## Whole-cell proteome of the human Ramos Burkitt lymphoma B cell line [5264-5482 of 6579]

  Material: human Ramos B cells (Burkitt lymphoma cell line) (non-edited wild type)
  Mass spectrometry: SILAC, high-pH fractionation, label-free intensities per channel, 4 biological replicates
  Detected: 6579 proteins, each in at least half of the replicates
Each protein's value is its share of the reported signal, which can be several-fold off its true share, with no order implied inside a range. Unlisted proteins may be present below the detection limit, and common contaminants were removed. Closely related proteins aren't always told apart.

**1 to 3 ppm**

| Symbol | Accession |
| --- | --- |
| ABHD16A | O95870 |
| ABHD6 | Q9BV23 |
| ABL2 | P42684 |
| ABRAXAS1 | Q6UWZ7 |
| ACAD10 | Q6JQN1 |
| ALKBH2 | Q6NS38 |
| ANKLE1 | Q8NAG6 |
| ARHGAP12 | Q8IWW6 |
| ARHGAP9 | Q9BRR9 |
| ARRDC1 | Q8N5I2 |
| ARSB | P15848 |
| ASB3 | Q9Y575 |
| ATAD2B | Q9ULI0 |
| ATF7IP | Q6VMQ6 |
| ATXN7L3B | Q96GX2 |
| B3GAT3 | O94766 |
| B4GALT4 | O60513 |
| BAK1 | Q16611 |
| BANP | Q8N9N5 |
| BAP1 | Q92560 |
| BCHE | P06276 |
| BHLHA15 | Q7RTS1 |
| BIRC2 | Q13490 |
| BOLA3 | Q53S33 |
| BORCS8 | Q96FH0 |
| BPHL | Q86WA6 |
| BSDC1 | Q9NW68 |
| C19orf25 | Q9UFG5 |
| C5orf22 | Q49AR2 |
| C9orf85 | Q96MD7 |
| CAMLG | P49069 |
| CAMSAP1 | Q5T5Y3 |
| CARD11 | Q9BXL7 |
| CARD19 | Q96LW7 |
| CCDC71L | Q8N9Z2 |
| CD33 | P20138 |
| CD86 | P42081 |
| CDC20 | Q12834 |
| CDC34 | P49427 |
| CDC37L1 | Q7L3B6 |
| CDH17 | Q12864 |
| CDIPT | O14735 |
| CDK11A | Q9UQ88 |
| CDK4 | P11802 |
| CENPF | P49454 |
| CENPL | Q8N0S6 |
| CENPO | Q9BU64 |
| CENPX | A8MT69 |
| CEP128 | Q6ZU80 |
| CEP192 | Q8TEP8 |
| CEP290 | O15078 |
| CHD7 | Q9P2D1 |
| CHKA | P35790 |
| CHMP3 | Q9Y3E7 |
| CLIP1 | P30622 |
| CMTM6 | Q9NX76 |
| CNNM4 | Q6P4Q7 |
| CPTP | Q5TA50 |
| CRCP | O75575 |
| CSGALNACT2 | Q8N6G5 |
| CYRIA | Q9H0Q0 |
| DFFB | O76075 |
| DHX34 | Q14147 |
| DHX35 | Q9H5Z1 |
| DHX40 | Q8IX18 |
| DLGAP4 | Q9Y2H0 |
| DNAAF2 | Q9NVR5 |
| DPP7 | Q9UHL4 |
| DPY19L1 | Q2PZI1 |
| DTX2 | Q86UW9 |
| EAF1 | Q96JC9 |
| ELF2 | Q15723 |
| ERC2 | O15083 |
| ERCC1 | P07992 |
| EXD2 | Q9NVH0 |
| FBXO11 | Q86XK2 |
| FGD2 | Q7Z6J4 |
| FUNDC2 | Q9BWH2 |
| GAN | Q9H2C0 |
| GFOD1 | Q9NXC2 |
| GNA11 | P29992 |
| GNG10/DNAJC25 | P50151 |
| GPAT4 | Q86UL3 |
| GTPBP6 | O43824 |
| HACD2 | Q6Y1H2 |
| HDAC5 | Q9UQL6 |
| HECA | Q9UBI9 |
| HELQ | Q8TDG4 |
| HIF1AN | Q9NWT6 |
| HIGD1A/HIGD1C | Q9Y241 |
| HLA-DMB | P28068 |
| HMG20B | Q9P0W2 |
| HPS5 | Q9UPZ3 |
| IL21R | Q9HBE5 |
| INHBE | P58166 |
| INPP5K | Q9BT40 |
| ITGB1BP1 | O14713 |
| JMJD7 | P0C870 |
| KDM5A | P29375 |
| KDM5C | P41229 |
| KHNYN | O15037 |
| KIF18A | Q8NI77 |
| KLF12 | Q9Y4X4 |
| KLHL6 | Q8WZ60 |
| KPNA5 | O15131 |
| KXD1 | Q9BQD3 |
| LCMT2 | O60294 |
| LIME1 | Q9H400 |
| LRRC42 | Q9Y546 |
| LXN | Q9BS40 |
| MAP7 | Q14244 |
| MAPDA | Q6DHV7 |
| MECP2 | P51608 |
| MED13 | Q9UHV7 |
| MED26 | O95402 |
| MED28 | Q9H204 |
| MELK | Q14680 |
| MEX3C | Q5U5Q3 |
| MOB2 | Q70IA6 |
| MPLKIP | Q8TAP9 |
| MRPL34 | Q9BQ48 |
| MRTFA | Q969V6 |
| MSL2 | Q9HCI7 |
| MTMR14 | Q8NCE2 |
| NAA38 | Q9BRA0 |
| NAT14 | Q8WUY8 |
| NDUFAF6 | Q330K2 |
| NECAP1 | Q8NC96 |
| NFATC3 | Q12968 |
| NKIRAS2 | Q9NYR9 |
| NOL12 | Q9UGY1 |
| NUFIP1 | Q9UHK0 |
| OGFOD2 | Q6N063 |
| PARP4 | Q9UKK3 |
| PASK | Q96RG2 |
| PHRF1 | Q9P1Y6 |
| PIEZO1 | Q92508 |
| PKMYT1 | Q99640 |
| PLA2G15 | Q8NCC3 |
| PLEKHM2 | Q8IWE5 |
| POLM | Q9NP87 |
| POLR3H | Q9Y535 |
| POLR3K | Q9Y2Y1 |
| POSTN | Q15063 |
| PRDM15 | P57071 |
| PRMT6 | Q96LA8 |
| PRXL2B | Q8TBF2 |
| PTPRA | P18433 |
| QPRT | Q15274 |
| RAB23 | Q9ULC3 |
| RAI1 | Q7Z5J4 |
| RALGAPA1 | Q6GYQ0 |
| RAP2A | P10114 |
| RBMS1 | P29558 |
| RBMX2 | Q9Y388 |
| RCOR3 | Q9P2K3 |
| RDX | P35241 |
| REPIN1 | Q9BWE0 |
| REV3L | O60673 |
| RFT1 | Q96AA3 |
| RFXAP | O00287 |
| RIPK3 | Q9Y572 |
| RLF | Q13129 |
| RNF185 | Q96GF1 |
| RPAP2 | Q8IXW5 |
| RRN3/RRN3P2 | Q9NYV6 |
| RUNX3 | Q13761 |
| S100A10 | P60903 |
| S100A13 | Q99584 |
| SCOC | Q9UIL1 |
| SECISBP2 | Q96T21 |
| SELENOK | Q9Y6D0 |
| SESN2 | P58004 |
| SGPP1 | Q9BX95 |
| SIDT2 | Q8NBJ9 |
| SIRT2 | Q8IXJ6 |
| SLC25A46 | Q96AG3 |
| SLC26A3 | P40879 |
| SLC30A7 | Q8NEW0 |
| SLC7A6 | Q92536 |
| SMAD3 | P84022 |
| SMAD5 | Q99717 |
| SMARCAL1 | Q9NZC9 |
| SMYD2 | Q9NRG4 |
| SNX4 | O95219 |
| SOS1 | Q07889 |
| SYNGR1 | O43759 |
| TADA1 | Q96BN2 |
| TAF12 | Q16514 |
| TAF6L | Q9Y6J9 |
| TBC1D22B | Q9NU19 |
| TDRKH | Q9Y2W6 |
| THAP4 | Q8WY91 |
| TLE3 | Q04726 |
| TMC8 | Q8IU68 |
| TMEM177 | Q53S58 |
| TMEM201 | Q5SNT2 |
| TMEM68 | Q96MH6 |
| TNK2 | Q07912 |
| TOR1B | O14657 |
| TOR2A | Q5JU69 |
| TRIM41 | Q8WV44 |
| TTC9 | Q92623 |
| TUBGCP5 | Q96RT8 |
| UQCC6 | Q69YU5 |
| WASHC2A | Q641Q2 |
| WDR7 | Q9Y4E6 |
| ZBTB10 | Q96DT7 |
| ZC3H8 | Q8N5P1 |
| ZCRB1 | Q8TBF4 |
| ZFAND2B | Q8WV99 |
| ZFYVE1 | Q9HBF4 |
| ZNF107 | Q9UII5 |
| ZNF131 | P52739 |
| ZNF668 | Q96K58 |
| ZNF740 | Q8NDX6 |
| ZNF800 | Q2TB10 |
| ZNG1C/ZNG1E/ZNG1F | Q5JTY5 |
| ZWINT | O95229 |